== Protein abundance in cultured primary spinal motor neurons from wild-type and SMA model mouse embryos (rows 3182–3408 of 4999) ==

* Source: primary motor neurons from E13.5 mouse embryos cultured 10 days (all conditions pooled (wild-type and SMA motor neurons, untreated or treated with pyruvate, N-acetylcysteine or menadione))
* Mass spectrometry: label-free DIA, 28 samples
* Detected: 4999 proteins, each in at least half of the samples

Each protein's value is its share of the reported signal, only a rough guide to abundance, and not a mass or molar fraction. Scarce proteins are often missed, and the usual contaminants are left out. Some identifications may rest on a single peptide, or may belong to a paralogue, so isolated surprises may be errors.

rank	symbol	name	amount (ppm)	seen in
3182	Mtnd4	NADH-ubiquinone oxidoreductase chain 4	36	28/28
3183	Sypl1	Synaptophysin-like protein 1	36	28/28
3184	Stk32c	Serine/threonine-protein kinase 32C	36	28/28
3185	Parp1	Poly [ADP-ribose] polymerase 1	36	28/28
3186	Zfr	Zinc finger RNA-binding protein	36	28/28
3187	Coq9	Ubiquinone biosynthesis protein COQ9, mitochondrial	36	28/28
3188	Slc30a7	Zinc transporter 7	36	24/28
3189	Micos13	MICOS complex subunit MIC13	36	28/28
3190	Rsl1d1	Ribosomal L1 domain-containing protein 1	36	28/28
3191	Cnp	2',3'-cyclic-nucleotide 3'-phosphodiesterase	36	28/28
3192	Tdrkh	Tudor and KH domain-containing protein	36	28/28
3193	Zc3h15	Zinc finger CCCH domain-containing protein 15	36	28/28
3194	Lims1	LIM and senescent cell antigen-like-containing domain protein 1	36	28/28
3195	Crat	Carnitine O-acetyltransferase	36	28/28
3196	Mrrf	Ribosome-recycling factor, mitochondrial	36	28/28
3197	Smc3	Structural maintenance of chromosomes protein 3	36	28/28
3198	C1ql3	Complement C1q-like protein 3	36	28/28
3199	Lclat1	Lysocardiolipin acyltransferase 1	36	28/28
3200	Cox15	Heme A synthase COX15	35	28/28
3201	Abcb6	ATP-binding cassette sub-family B member 6	35	28/28
3202	Cul4a	Cullin-4A	35	28/28
3203	Abcf2	ATP-binding cassette sub-family F member 2	35	28/28
3204	Smarca4	SWI/SNF-related matrix-associated actin-dependent regulator of chromatin subfamily A member 4	35	28/28
3205	Gopc	Golgi-associated PDZ and coiled-coil motif-containing protein	35	28/28
3206	Ppp2r2d	Serine/threonine-protein phosphatase 2A 55 kDa regulatory subunit B delta isoform	35	28/28
3207	Endog	Endonuclease G, mitochondrial	35	19/28
3208	Ttc5	Tetratricopeptide repeat protein 5	35	28/28
3209	Bag5	BAG family molecular chaperone regulator 5	35	28/28
3210	Dhrs7b	Dehydrogenase/reductase SDR family member 7B	35	28/28
3211	Rab2b	Ras-related protein Rab-2B	35	28/28
3212	Ralgapa1	Ral GTPase-activating protein subunit alpha-1	35	28/28
3213	Akt1s1	Proline-rich AKT1 substrate 1	35	28/28
3214	Arhgap32	Rho GTPase-activating protein 32	35	26/28
3215	Map4k4	Mitogen-activated protein kinase kinase kinase kinase 4	35	28/28
3216	Rpl37	Large ribosomal subunit protein eL37	35	26/28
3217	Efr3b	Protein EFR3 homolog B	35	28/28
3218	Mark1	Serine/threonine-protein kinase MARK1	35	28/28
3219	Slc33a1	Acetyl-coenzyme A transporter 1	35	28/28
3220	Tapt1	Transmembrane anterior posterior transformation protein 1	35	28/28
3221	Nxn	Nucleoredoxin	35	28/28
3222	Pex14	Peroxisomal membrane protein PEX14	35	28/28
3223	Ap3s2	AP-3 complex subunit sigma-2	35	26/28
3224	Sdf4	45 kDa calcium-binding protein	35	28/28
3225	Shoc2	Leucine-rich repeat protein SHOC-2	35	28/28
3226	Robo2	Roundabout homolog 2	35	28/28
3227	Rprd1b	Regulation of nuclear pre-mRNA domain-containing protein 1B	35	28/28
3228	Pfkfb2	6-phosphofructo-2-kinase/fructose-2,6-bisphosphatase 2	35	28/28
3229	Mrpl24	Large ribosomal subunit protein uL24m	35	28/28
3230	Ebf2	Transcription factor COE2	35	20/28
3231	Hddc3	Guanosine-3',5'-bis(diphosphate) 3'-pyrophosphohydrolase MESH1	35	28/28
3232	Fam50a	Protein FAM50A	35	24/28
3233	Nup50	Nuclear pore complex protein Nup50	35	28/28
3234	Dhx30	ATP-dependent RNA helicase DHX30	35	28/28
3235	Clybl	Citramalyl-CoA lyase, mitochondrial	35	28/28
3236	Snx18	Sorting nexin-18	35	28/28
3237	Mrps2	Small ribosomal subunit protein uS2m	35	28/28
3238	Rbm26	RNA-binding protein 26	35	28/28
3239	Bcs1l	Mitochondrial chaperone BCS1	35	28/28
3240	Zdhhc17	Palmitoyltransferase ZDHHC17	35	28/28
3241	Cbarp	Voltage-dependent calcium channel beta subunit-associated regulatory protein	35	28/28
3242	Panx1	Pannexin-1	35	28/28
3243	Fam210a	Protein FAM210A	35	28/28
3244	Cfdp1	Craniofacial development protein 1	35	28/28
3245	Anxa1	Annexin A1	35	28/28
3246	Plppr4	Phospholipid phosphatase-related protein type 4	35	28/28
3247	Bloc1s1	Biogenesis of lysosome-related organelles complex 1 subunit 1	35	28/28
3248	Omg	Oligodendrocyte-myelin glycoprotein	35	27/28
3249	Acot8	Acyl-coenzyme A thioesterase 8	35	28/28
3250	Tkfc	Triokinase/FMN cyclase	35	28/28
3251	Pelo	Protein pelota homolog	35	28/28
3252	Fn3krp	Ketosamine-3-kinase	35	28/28
3253	Snap29	Synaptosomal-associated protein 29	35	28/28
3254	Dzip3	E3 ubiquitin-protein ligase DZIP3	34	28/28
3255	Vps4a	Vacuolar protein sorting-associated protein 4A	34	28/28
3256	Vhl	von Hippel-Lindau disease tumor suppressor	34	28/28
3257	Gulp1	PTB domain-containing engulfment adapter protein 1	34	26/28
3258	Zpr1	Zinc finger protein ZPR1	34	28/28
3259	Sbds	Ribosome maturation protein SBDS	34	28/28
3260	Adhfe1	Hydroxyacid-oxoacid transhydrogenase, mitochondrial	34	28/28
3261	Abtb3	Ankyrin repeat- and BTB/POZ domain-containing protein 3	34	26/28
3262	Trappc5	Trafficking protein particle complex subunit 5	34	28/28
3263	Mtarc2	Mitochondrial amidoxime reducing component 2	34	28/28
3264	Cstf1	Cleavage stimulation factor subunit 1	34	28/28
3265	Pald1	Paladin	34	28/28
3266	Galk2	N-acetylgalactosamine kinase	34	28/28
3267	Clcn3	H(+)/Cl(-) exchange transporter 3	34	28/28
3268	Exoc7	Exocyst complex component 7	34	28/28
3269	Amfr	E3 ubiquitin-protein ligase AMFR	34	28/28
3270	Ppp2r5a	Serine/threonine-protein phosphatase 2A 56 kDa regulatory subunit alpha isoform	34	28/28
3271	Adgrb1	Adhesion G protein-coupled receptor B1	34	27/28
3272	Pcdhga4	Protocadherin gamma-A4	34	28/28
3273	Rpa3	Replication protein A 14 kDa subunit	34	28/28
3274	Cfap36	Cilia- and flagella-associated protein 36	34	28/28
3275	Slc7a14	Solute carrier family 7 member 14	34	28/28
3276	Vps18	Vacuolar protein sorting-associated protein 18 homolog	34	28/28
3277	Osgep	tRNA N6-adenosine threonylcarbamoyltransferase	34	28/28
3278	Stx8	Syntaxin-8	34	27/28
3279	Apip	Methylthioribulose-1-phosphate dehydratase	34	28/28
3280	Adprs	ADP-ribosylhydrolase ARH3	34	28/28
3281	Xpot	Exportin-T	34	28/28
3282	Arrb2	Beta-arrestin-2	34	28/28
3283	Armcx3	Armadillo repeat-containing X-linked protein 3	34	28/28
3284	Luc7l3	Luc7-like protein 3	34	28/28
3285	Smpdl3a	Cyclic GMP-AMP phosphodiesterase SMPDL3A	34	28/28
3286	Pacc1	Proton-activated chloride channel	34	22/28
3287	Slit1	Slit homolog 1 protein	34	28/28
3288	Prom1	Prominin-1	34	28/28
3289	Fez1	Fasciculation and elongation protein zeta-1	34	28/28
3290	Cast	Calpastatin	34	28/28
3291	Tenm4	Teneurin-4	34	28/28
3292	Cisd2	CDGSH iron-sulfur domain-containing protein 2	34	28/28
3293	Wnt5a	Protein Wnt-5a	34	28/28
3294	Naa20	N-alpha-acetyltransferase 20	34	28/28
3295	Get4	Golgi to ER traffic protein 4 homolog	34	28/28
3296	Psmg1	Proteasome assembly chaperone 1	34	28/28
3297	Gid8	Glucose-induced degradation protein 8 homolog	34	28/28
3298	Polr2c	DNA-directed RNA polymerase II subunit RPB3	34	27/28
3299	Grm3	Metabotropic glutamate receptor 3	33	28/28
3300	Coasy	Bifunctional coenzyme A synthase	33	28/28
3301	Rbm25	RNA-binding protein 25	33	28/28
3302	Lmod1	Leiomodin-1	33	17/28
3303	Plcg1	1-phosphatidylinositol 4,5-bisphosphate phosphodiesterase gamma-1	33	28/28
3304	Pex11b	Peroxisomal membrane protein 11B	33	28/28
3305	Mospd2	Motile sperm domain-containing protein 2	33	28/28
3306	Hoxb8	Homeobox protein Hox-B8	33	28/28
3307	Tbc1d23	TBC1 domain family member 23	33	28/28
3308	Mprip	Myosin phosphatase Rho-interacting protein	33	28/28
3309	Cd2ap	CD2-associated protein	33	26/28
3310	Dhrs13	Dehydrogenase/reductase SDR family member 13	33	28/28
3311	Txnl4a	Thioredoxin-like protein 4A	33	28/28
3312	Txndc15	Thioredoxin domain-containing protein 15	33	25/28
3313	Lamc1	Laminin subunit gamma-1	33	28/28
3314	Mtmr1	Phosphatidylinositol-3-phosphate phosphatase MTMR1	33	28/28
3315	Prkab2	5'-AMP-activated protein kinase subunit beta-2	33	28/28
3316	Timm8b	Mitochondrial import inner membrane translocase subunit Tim8 B	33	28/28
3317	Sdf2l1	Stromal cell-derived factor 2-like protein 1	33	28/28
3318	Tbc1d10b	TBC1 domain family member 10B	33	28/28
3319	Pdlim7	PDZ and LIM domain protein 7	33	28/28
3320	Mrps33	Small ribosomal subunit protein mS33	33	15/28
3321	Gria4	Glutamate receptor 4	33	28/28
3322	Spin1	Spindlin-1	33	28/28
3323	Mrps31	Small ribosomal subunit protein mS31	33	28/28
3324	Sppl2a	Signal peptide peptidase-like 2A	33	28/28
3325	Gcat	2-amino-3-ketobutyrate coenzyme A ligase, mitochondrial	33	28/28
3326	Gria1	Glutamate receptor 1	33	28/28
3327	Ppp6r2	Serine/threonine-protein phosphatase 6 regulatory subunit 2	33	28/28
3328	Rlig1	RNA ligase 1	33	25/28
3329	Sdhd	Succinate dehydrogenase [ubiquinone] cytochrome b small subunit, mitochondrial	33	28/28
3330	Cntn6	Contactin-6	33	28/28
3331	Irf2bp1	Interferon regulatory factor 2-binding protein 1	33	28/28
3332	Birc6	Dual E2 ubiquitin-conjugating enzyme/E3 ubiquitin-protein ligase BIRC6	33	28/28
3333	Plod2	Procollagen-lysine,2-oxoglutarate 5-dioxygenase 2	33	28/28
3334	Slc25a51	Mitochondrial nicotinamide adenine dinucleotide transporter SLC25A51	33	28/28
3335	Nudt16l1	Tudor-interacting repair regulator protein	33	28/28
3336	Ptbp3	Polypyrimidine tract-binding protein 3	33	21/28
3337	Pnpo	Pyridoxine-5'-phosphate oxidase	33	28/28
3338	Pdk3	[Pyruvate dehydrogenase (acetyl-transferring)] kinase isozyme 3, mitochondrial	33	28/28
3339	Erc2	ERC protein 2	33	28/28
3340	Gak	Cyclin-G-associated kinase	33	28/28
3341	Lsm14a	Protein LSM14 homolog A	33	28/28
3342	Q3UE31	Uncharacterized protein KIAA0930 homolog	33	28/28
3343	Cbr4	3-oxoacyl-[acyl-carrier-protein] reductase	33	28/28
3344	Ecel1	Endothelin-converting enzyme-like 1	33	25/28
3345	Hoxb5	Homeobox protein Hox-B5	33	25/28
3346	Rbm12	RNA-binding protein 12	33	28/28
3347	Cdc42ep4	Cdc42 effector protein 4	33	28/28
3348	Fkbp1b	Peptidyl-prolyl cis-trans isomerase FKBP1B	33	28/28
3349	Unc13a	Protein unc-13 homolog A	33	28/28
3350	Tnpo3	Transportin-3	33	28/28
3351	Cog5	Conserved oligomeric Golgi complex subunit 5	33	28/28
3352	Iah1	Isoamyl acetate-hydrolyzing esterase 1 homolog	33	24/28
3353	Flii	Protein flightless-1 homolog	33	28/28
3354	Ubp1	Upstream-binding protein 1	33	28/28
3355	H2ac21	Histone H2A type 2-B	33	28/28
3356	Gabbr2	Gamma-aminobutyric acid type B receptor subunit 2	33	28/28
3357	Plppr1	Phospholipid phosphatase-related protein type 1	33	28/28
3358	Epn2	Epsin-2	33	28/28
3359	Rbmxl1	RNA binding motif protein, X-linked-like-1	33	28/28
3360	Ubqln4	Ubiquilin-4	33	28/28
3361	Fdft1	Squalene synthase	33	28/28
3362	Trim9	E3 ubiquitin-protein ligase TRIM9	33	28/28
3363	Wbp11	WW domain-binding protein 11	33	28/28
3364	Ppm1f	Protein phosphatase 1F	33	28/28
3365	Mrps25	Small ribosomal subunit protein mS25	32	28/28
3366	Slc31a1	High affinity copper uptake protein 1	32	27/28
3367	Tpmt	Thiopurine S-methyltransferase	32	28/28
3368	Adar	Double-stranded RNA-specific adenosine deaminase	32	28/28
3369	Rnf114	E3 ubiquitin-protein ligase RNF114	32	28/28
3370	Rab11fip5	Rab11 family-interacting protein 5	32	28/28
3371	Cttnbp2	Cortactin-binding protein 2	32	28/28
3372	Comt	Catechol O-methyltransferase	32	28/28
3373	Ttc19	Tetratricopeptide repeat protein 19, mitochondrial	32	28/28
3374	Wls	Protein wntless homolog	32	28/28
3375	Pdzd8	PDZ domain-containing protein 8	32	28/28
3376	Rabl6	Rab-like protein 6	32	28/28
3377	Abcf3	ATP-binding cassette sub-family F member 3	32	28/28
3378	Camkk2	Calcium/calmodulin-dependent protein kinase kinase 2	32	23/28
3379	Rars2	Probable arginine--tRNA ligase, mitochondrial	32	28/28
3380	Afdn	Afadin	32	28/28
3381	Eefsec	Selenocysteine-specific elongation factor	32	28/28
3382	Mipep	Mitochondrial intermediate peptidase	32	28/28
3383	Gng5	Guanine nucleotide-binding protein G(I)/G(S)/G(O) subunit gamma-5	32	27/28
3384	Micu1	Calcium uptake protein 1, mitochondrial	32	28/28
3385	Acy1	Aminoacylase-1	32	28/28
3386	Vcam1	Vascular cell adhesion protein 1	32	28/28
3387	Nolc1	Nucleolar and coiled-body phosphoprotein 1	32	28/28
3388	Ndufaf4	NADH dehydrogenase [ubiquinone] 1 alpha subcomplex assembly factor 4	32	28/28
3389	Lgi1	Leucine-rich glioma-inactivated protein 1	32	28/28
3390	Mrpl28	Large ribosomal subunit protein bL28m	32	28/28
3391	Smc1a	Structural maintenance of chromosomes protein 1A	32	28/28
3392	Akt1	RAC-alpha serine/threonine-protein kinase	32	28/28
3393	Afap1	Actin filament-associated protein 1	32	28/28
3394	Sumf2	Inactive C-alpha-formylglycine-generating enzyme 2	32	28/28
3395	Abca1	Phospholipid-transporting ATPase ABCA1	32	28/28
3396	Pdcl	Phosducin-like protein	32	28/28
3397	Phlda3	Pleckstrin homology-like domain family A member 3	32	23/28
3398	Setd3	Actin-histidine N-methyltransferase	32	28/28
3399	Timm29	Mitochondrial import inner membrane translocase subunit Tim29	32	28/28
3400	Srp19	Signal recognition particle 19 kDa protein	32	26/28
3401	Fen1	Flap endonuclease 1	32	28/28
3402	Osbpl1a	Oxysterol-binding protein-related protein 1	32	28/28
3403	Igf2bp2	Insulin-like growth factor 2 mRNA-binding protein 2	32	28/28
3404	Ank3	Ankyrin-3	32	28/28
3405	Nanp	N-acylneuraminate-9-phosphatase	32	28/28
3406	Smarce1	SWI/SNF-related matrix-associated actin-dependent regulator of chromatin subfamily E member 1	32	28/28
3407	Mrps34	Small ribosomal subunit protein mS34	32	28/28
3408	Wasl	Actin nucleation-promoting factor WASL	32	28/28